PTGFRN (Prostaglandin F2 receptor inhibitor) in Macaca fascicularis

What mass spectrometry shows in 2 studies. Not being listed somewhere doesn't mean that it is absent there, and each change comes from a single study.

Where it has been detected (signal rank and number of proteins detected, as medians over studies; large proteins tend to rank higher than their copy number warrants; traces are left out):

cerebral cortex; no. 930 of 5300 (1 study)
spinal cord; no. 1700 of 5200 (1 study)

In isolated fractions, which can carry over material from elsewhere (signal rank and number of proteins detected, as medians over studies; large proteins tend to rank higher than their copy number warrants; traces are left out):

cerebral cortex, synaptosomes; no. 1500 of 7900 (1 study)